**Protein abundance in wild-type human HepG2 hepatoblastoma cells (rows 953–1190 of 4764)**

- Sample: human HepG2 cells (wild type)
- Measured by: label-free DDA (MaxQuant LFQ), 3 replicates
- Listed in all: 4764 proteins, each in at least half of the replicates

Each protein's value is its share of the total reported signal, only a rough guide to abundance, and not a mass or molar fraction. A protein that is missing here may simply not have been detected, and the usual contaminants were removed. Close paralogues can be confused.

953. RNPEP Aminopeptidase B | 0.022%
954. UBAP2L Ubiquitin-associated protein 2-like | 0.022%
955. SCP2 Sterol carrier protein 2 | 0.022%
956. TPT1 Translationally-controlled tumor protein | 0.022%
957. API5 Apoptosis inhibitor 5 | 0.022%
958. NUMA1 Nuclear mitotic apparatus protein 1 | 0.022%
959. GPD2 Glycerol-3-phosphate dehydrogenase, mitochondrial | 0.022%
960. IKBIP Inhibitor of nuclear factor kappa-B kinase-interacting protein | 0.022%
961. COX6B1 Cytochrome c oxidase subunit 6B1 | 0.022%
962. SEC31A Protein transport protein Sec31A | 0.022%
963. TMCO1 Calcium load-activated calcium channel | 0.022%
964. ANO10 Anoctamin-10 | 0.022%
965. LMAN2 Vesicular integral-membrane protein VIP36 | 0.022%
966. ERP44 Endoplasmic reticulum resident protein 44 | 0.022%
967. DNAJA2 DnaJ homolog subfamily A member 2 | 0.022%
968. PFDN6 Prefoldin subunit 6 | 0.022%
969. CPSF6 Cleavage and polyadenylation specificity factor subunit 6 | 0.022%
970. STK26 Serine/threonine-protein kinase 26 | 0.022%
971. TCERG1 Transcription elongation regulator 1 | 0.022%
972. NUP93 Nuclear pore complex protein Nup93 | 0.022%
973. TXNDC17 Thioredoxin domain-containing protein 17 | 0.022%
974. SSRP1 FACT complex subunit SSRP1 | 0.022%
975. EEF1A2 Elongation factor 1-alpha 2 | 0.022%
976. SF3A3 Splicing factor 3A subunit 3 | 0.022%
977. PTPA Serine/threonine-protein phosphatase 2A activator | 0.022%
978. RBM8A RNA-binding protein 8A | 0.022%
979. RBBP4 Histone-binding protein RBBP4 | 0.022%
980. ROMO1 Reactive oxygen species modulator 1 | 0.022%
981. DDX23 Probable ATP-dependent RNA helicase DDX23 | 0.022%
982. RFC3 Replication factor C subunit 3 | 0.022%
983. KEAP1 Kelch-like ECH-associated protein 1 | 0.021%
984. HDLBP Vigilin | 0.021%
985. UQCRB Cytochrome b-c1 complex subunit 7 | 0.021%
986. STT3A Dolichyl-diphosphooligosaccharide--protein glycosyltransferase subunit STT3A | 0.021%
987. FHL2 Four and a half LIM domains protein 2 | 0.021%
988. PNN Pinin | 0.021%
989. M6PR Cation-dependent mannose-6-phosphate receptor | 0.021%
990. LARS1 Leucine--tRNA ligase, cytoplasmic | 0.021%
991. HAT1 Histone acetyltransferase type B catalytic subunit | 0.021%
992. HPCAL1/HPCA Hippocalcin-like protein 1 | 0.021%
993. EPS8L2 Epidermal growth factor receptor kinase substrate 8-like protein 2 | 0.021%
994. CAST Calpastatin | 0.021%
995. RARS1 Arginine--tRNA ligase, cytoplasmic | 0.021%
996. TJP1 Tight junction protein 1 | 0.021%
997. WARS1 Tryptophan--tRNA ligase, cytoplasmic | 0.021%
998. UBE2V1 Ubiquitin-conjugating enzyme E2 variant 1 | 0.021%
999. TIMM9 Mitochondrial import inner membrane translocase subunit Tim9 | 0.021%
1000. FERMT2 Fermitin family homolog 2 | 0.021%
1001. REEP5 Receptor expression-enhancing protein 5 | 0.021%
1002. SDCBP Syntenin-1 | 0.021%
1003. TRIM29 Tripartite motif-containing protein 29 | 0.021%
1004. CNP 2',3'-cyclic-nucleotide 3'-phosphodiesterase | 0.021%
1005. TM9SF2 Transmembrane 9 superfamily member 2 | 0.021%
1006. NDUFB11 NADH dehydrogenase [ubiquinone] 1 beta subcomplex subunit 11, mitochondrial | 0.021%
1007. LARP1 La-related protein 1 | 0.021%
1008. XRN2 5'-3' exoribonuclease 2 | 0.021%
1009. DAZAP1 DAZ-associated protein 1 | 0.021%
1010. NDUFA9 NADH dehydrogenase [ubiquinone] 1 alpha subcomplex subunit 9, mitochondrial | 0.021%
1011. TWF1 Twinfilin-1 | 0.021%
1012. PSMD6 26S proteasome non-ATPase regulatory subunit 6 | 0.021%
1013. TSN Translin | 0.021%
1014. DRG1 Developmentally-regulated GTP-binding protein 1 | 0.021%
1015. RAE1 mRNA export factor RAE1 | 0.021%
1016. ALDH9A1 4-trimethylaminobutyraldehyde dehydrogenase | 0.021%
1017. TTC27 Tetratricopeptide repeat protein 27 | 0.021%
1018. TGM2 Protein-glutamine gamma-glutamyltransferase 2 | 0.021%
1019. HTATIP2 Protein HTATIP2 | 0.021%
1020. VPS35 Vacuolar protein sorting-associated protein 35 | 0.021%
1021. NARS1 Asparagine--tRNA ligase, cytoplasmic | 0.021%
1022. TIMM13 Mitochondrial import inner membrane translocase subunit Tim13 | 0.021%
1023. MTAP S-methyl-5'-thioadenosine phosphorylase | 0.021%
1024. GTF2I General transcription factor II-I | 0.021%
1025. TTLL12 Tubulin--tyrosine ligase-like protein 12 | 0.021%
1026. GNAI3 Guanine nucleotide-binding protein G(i) subunit alpha-3 | 0.021%
1027. GSTK1 Glutathione S-transferase kappa 1 | 0.021%
1028. EHBP1L1 EH domain-binding protein 1-like protein 1 | 0.02%
1029. DDX27 Probable ATP-dependent RNA helicase DDX27 | 0.02%
1030. PSME1 Proteasome activator complex subunit 1 | 0.02%
1031. TBCA Tubulin-specific chaperone A | 0.02%
1032. GOT1 Aspartate aminotransferase, cytoplasmic | 0.02%
1033. NUCB1 Nucleobindin-1 | 0.02%
1034. COPB2 Coatomer subunit beta' | 0.02%
1035. ATP6V0A1 V-type proton ATPase 116 kDa subunit a 1 | 0.02%
1036. OSBPL8 Oxysterol-binding protein-related protein 8 | 0.02%
1037. MCFD2 Multiple coagulation factor deficiency protein 2 | 0.02%
1038. ALDH3A2 Aldehyde dehydrogenase family 3 member A2 | 0.02%
1039. CCAR2 Cell cycle and apoptosis regulator protein 2 | 0.02%
1040. MTPN Myotrophin | 0.02%
1041. COTL1 Coactosin-like protein | 0.02%
1042. ABCF2 ATP-binding cassette sub-family F member 2 | 0.02%
1043. LSM3 U6 snRNA-associated Sm-like protein LSm3 | 0.02%
1044. MANF Mesencephalic astrocyte-derived neurotrophic factor | 0.02%
1045. IARS2 Isoleucine--tRNA ligase, mitochondrial | 0.02%
1046. EIF5B Eukaryotic translation initiation factor 5B | 0.02%
1047. DDX47 Probable ATP-dependent RNA helicase DDX47 | 0.02%
1048. PGM1 Phosphoglucomutase-1 | 0.02%
1049. TMED7 Transmembrane emp24 domain-containing protein 7 | 0.02%
1050. ESD S-formylglutathione hydrolase | 0.02%
1051. JPT2 Jupiter microtubule associated homolog 2 | 0.02%
1052. DNAJB1 DnaJ homolog subfamily B member 1 | 0.02%
1053. NUCKS1 Nuclear ubiquitous casein and cyclin-dependent kinase substrate 1 | 0.02%
1054. RTRAF RNA transcription, translation and transport factor protein | 0.02%
1055. SLC27A2 Long-chain fatty acid transport protein 2 | 0.02%
1056. HPDL 4-hydroxyphenylpyruvate dioxygenase-like protein | 0.02%
1057. HP1BP3 Heterochromatin protein 1-binding protein 3 | 0.02%
1058. MYL12A/MYL12B Myosin regulatory light chain 12A | 0.02%
1059. CORO1C Coronin-1C | 0.02%
1060. TFAM Transcription factor A, mitochondrial | 0.02%
1061. NUBP2 Cytosolic Fe-S cluster assembly factor NUBP2 | 0.02%
1062. PNPT1 Polyribonucleotide nucleotidyltransferase 1, mitochondrial | 0.02%
1063. RANGAP1 Ran GTPase-activating protein 1 | 0.02%
1064. SASS6 Spindle assembly abnormal protein 6 homolog | 0.02%, seen in 2 of 3
1065. BTF3L4 Transcription factor BTF3 homolog 4 | 0.02%
1066. TMEM245 Transmembrane protein 245 | 0.02%
1067. BOP1 Ribosome biogenesis protein BOP1 | 0.02%
1068. GNB2 Guanine nucleotide-binding protein G(I)/G(S)/G(T) subunit beta-2 | 0.02%
1069. LRBA Lipopolysaccharide-responsive and beige-like anchor protein | 0.02%
1070. FTSJ3 pre-rRNA 2'-O-ribose RNA methyltransferase FTSJ3 | 0.02%
1071. CPNE3 Copine-3 | 0.02%
1072. TMEM97 Sigma intracellular receptor 2 | 0.02%
1073. ARPC5 Actin-related protein 2/3 complex subunit 5 | 0.02%
1074. YRDC Threonylcarbamoyl-AMP synthase | 0.02%
1075. CERS2 Ceramide synthase 2 | 0.02%
1076. SEC61G Protein transport protein Sec61 subunit gamma | 0.02%
1077. RPL26L1 Ribosomal protein uL24-like | 0.02%
1078. STAT3 Signal transducer and activator of transcription 3 | 0.02%
1079. IGF2BP2 Insulin-like growth factor 2 mRNA-binding protein 2 | 0.02%
1080. FKBP10 Peptidyl-prolyl cis-trans isomerase FKBP10 | 0.02%
1081. BOLA2 BolA-like protein 2 | 0.02%
1082. MTCH2 Mitochondrial carrier homolog 2 | 0.02%
1083. SRSF10 Serine/arginine-rich splicing factor 10 | 0.02%
1084. RAB1A Ras-related protein Rab-1A | 0.02%
1085. UBA2 SUMO-activating enzyme subunit 2 | 0.02%
1086. NMT1 Glycylpeptide N-tetradecanoyltransferase 1 | 0.02%
1087. BAG3 BAG family molecular chaperone regulator 3 | 0.019%
1088. COPZ1 Coatomer subunit zeta-1 | 0.019%
1089. XPOT Exportin-T | 0.019%
1090. ADSS2 Adenylosuccinate synthetase isozyme 2 | 0.019%
1091. ACIN1 Apoptotic chromatin condensation inducer in the nucleus | 0.019%
1092. MAP2K2 Dual specificity mitogen-activated protein kinase kinase 2 | 0.019%
1093. AAAS Aladin | 0.019%
1094. AP2A1 AP-2 complex subunit alpha-1 | 0.019%
1095. FABP5 Fatty acid-binding protein 5 | 0.019%
1096. UQCR10 Cytochrome b-c1 complex subunit 9 | 0.019%
1097. MINK1 Misshapen-like kinase 1 | 0.019%
1098. ATAD3A ATPase family AAA domain-containing protein 3A | 0.019%
1099. FLYWCH2 FLYWCH family member 2 | 0.019%
1100. GLT8D2 Glycosyltransferase 8 domain-containing protein 2 | 0.019%
1101. CCDC124 Coiled-coil domain-containing protein 124 | 0.019%
1102. RANBP2 E3 SUMO-protein ligase RanBP2 | 0.019%
1103. UBFD1 Ubiquitin domain-containing protein UBFD1 | 0.019%, seen in 2 of 3
1104. OSTC Oligosaccharyltransferase complex subunit OSTC | 0.019%
1105. CTSC Dipeptidyl peptidase 1 | 0.019%
1106. DAD1 Dolichyl-diphosphooligosaccharide--protein glycosyltransferase subunit DAD1 | 0.019%
1107. SNRPB2 U2 small nuclear ribonucleoprotein B'' | 0.019%
1108. DAP3 Small ribosomal subunit protein mS29 | 0.019%
1109. HM13 Signal peptide peptidase | 0.019%
1110. COASY Bifunctional coenzyme A synthase | 0.019%
1111. MAPRE1 Microtubule-associated protein RP/EB family member 1 | 0.019%
1112. PAK2 Serine/threonine-protein kinase PAK 2 | 0.019%
1113. SQSTM1 Sequestosome-1 | 0.019%
1114. KCTD5 BTB/POZ domain-containing protein KCTD5 | 0.019%, seen in 2 of 3
1115. ALDH7A1 Alpha-aminoadipic semialdehyde dehydrogenase | 0.019%
1116. PFAS Phosphoribosylformylglycinamidine synthase | 0.019%
1117. CLPTM1L Lipid scramblase CLPTM1L | 0.019%
1118. NAT10 RNA cytidine acetyltransferase | 0.019%
1119. FTH1 Ferritin heavy chain | 0.019%
1120. HUWE1 E3 ubiquitin-protein ligase HUWE1 | 0.019%
1121. GRPEL1 GrpE protein homolog 1, mitochondrial | 0.019%
1122. BLVRB Flavin reductase (NADPH) | 0.019%
1123. CSNK2A1/CSNK2A3 Casein kinase II subunit alpha | 0.019%
1124. NANS N-acetylneuraminate-9-phosphate synthase | 0.019%
1125. SEC23A Protein transport protein Sec23A | 0.019%
1126. CPT1A Carnitine O-palmitoyltransferase 1, liver isoform | 0.019%
1127. FAM50A Protein FAM50A | 0.019%
1128. NAA15 N-alpha-acetyltransferase 15, NatA auxiliary subunit | 0.019%
1129. PPP1CA Serine/threonine-protein phosphatase PP1-alpha catalytic subunit | 0.018%
1130. RECQL ATP-dependent DNA helicase Q1 | 0.018%
1131. PRXL2A Peroxiredoxin-like 2A | 0.018%
1132. BAG2 BAG family molecular chaperone regulator 2 | 0.018%
1133. MTA2 Metastasis-associated protein MTA2 | 0.018%
1134. SMC1A Structural maintenance of chromosomes protein 1A | 0.018%
1135. TRIP6 Thyroid receptor-interacting protein 6 | 0.018%
1136. SERPINB1 Leukocyte elastase inhibitor | 0.018%
1137. PTPN11 Tyrosine-protein phosphatase non-receptor type 11 | 0.018%
1138. TOMM5 Mitochondrial import receptor subunit TOM5 homolog | 0.018%
1139. MACF1 Microtubule-actin cross-linking factor 1, isoforms 1/2/3/4/5 | 0.018%
1140. ACAA2 3-ketoacyl-CoA thiolase, mitochondrial | 0.018%
1141. SOD2 Superoxide dismutase [Mn], mitochondrial | 0.018%
1142. CD63 CD63 antigen | 0.018%
1143. PARN Poly(A)-specific ribonuclease PARN | 0.018%
1144. ANXA6 Annexin A6 | 0.018%
1145. SRRT Serrate RNA effector molecule homolog | 0.018%
1146. CHTOP Chromatin target of PRMT1 protein | 0.018%
1147. NUP160 Nuclear pore complex protein Nup160 | 0.018%
1148. ATP6V1B2 V-type proton ATPase subunit B, brain isoform | 0.018%
1149. FAF2 FAS-associated factor 2 | 0.018%
1150. ZYX Zyxin | 0.018%
1151. NUP133 Nuclear pore complex protein Nup133 | 0.018%
1152. PHGDH D-3-phosphoglycerate dehydrogenase | 0.018%
1153. DDX6 Probable ATP-dependent RNA helicase DDX6 | 0.018%
1154. TMEM43 Transmembrane protein 43 | 0.018%
1155. NDUFB10 NADH dehydrogenase [ubiquinone] 1 beta subcomplex subunit 10 | 0.018%
1156. CLPTM1 Putative lipid scramblase CLPTM1 | 0.018%
1157. ARPC3 Actin-related protein 2/3 complex subunit 3 | 0.018%
1158. MRPL40 Large ribosomal subunit protein mL40 | 0.018%
1159. KPNA6 Importin subunit alpha-7 | 0.018%
1160. ME2 NAD-dependent malic enzyme, mitochondrial | 0.018%
1161. DTYMK Thymidylate kinase | 0.018%
1162. L1CAM Neural cell adhesion molecule L1 | 0.018%
1163. SRSF5 Serine/arginine-rich splicing factor 5 | 0.018%
1164. IPO4 Importin-4 | 0.018%
1165. CAV1 Caveolin-1 | 0.018%
1166. NPM3 Nucleoplasmin-3 | 0.018%
1167. SF3B5 Splicing factor 3B subunit 5 | 0.018%
1168. PPM1G Protein phosphatase 1G | 0.018%
1169. ARCN1 Coatomer subunit delta | 0.018%
1170. ITGA1 Integrin alpha-1 | 0.018%
1171. MOGS Mannosyl-oligosaccharide glucosidase | 0.018%
1172. ITGA5 Integrin alpha-5 | 0.018%
1173. TRMT10C tRNA methyltransferase 10 homolog C | 0.018%
1174. ASPH Aspartyl/asparaginyl beta-hydroxylase | 0.018%
1175. MESD LRP chaperone MESD | 0.018%
1176. CLPP ATP-dependent Clp protease proteolytic subunit, mitochondrial | 0.018%
1177. FARSB Phenylalanine--tRNA ligase beta subunit | 0.018%
1178. UCHL5 Ubiquitin carboxyl-terminal hydrolase isozyme L5 | 0.017%
1179. SYPL1 Synaptophysin-like protein 1 | 0.017%
1180. ATP5F1EP2/ATP5F1E ATP synthase subunit epsilon-like protein, mitochondrial | 0.017%
1181. DDX54 ATP-dependent RNA helicase DDX54 | 0.017%
1182. PRPF4 U4/U6 small nuclear ribonucleoprotein Prp4 | 0.017%
1183. PUS1 Pseudouridylate synthase 1 homolog | 0.017%
1184. TOR1AIP2 Torsin-1A-interacting protein 2 | 0.017%
1185. KPNA1 Importin subunit alpha-5 | 0.017%
1186. AKR1A1 Aldo-keto reductase family 1 member A1 | 0.017%
1187. RALY RNA-binding protein Raly | 0.017%
1188. NDUFS2 NADH dehydrogenase [ubiquinone] iron-sulfur protein 2, mitochondrial | 0.017%
1189. LTA4H Leukotriene A-4 hydrolase | 0.017%
1190. NNT NAD(P) transhydrogenase, mitochondrial | 0.017%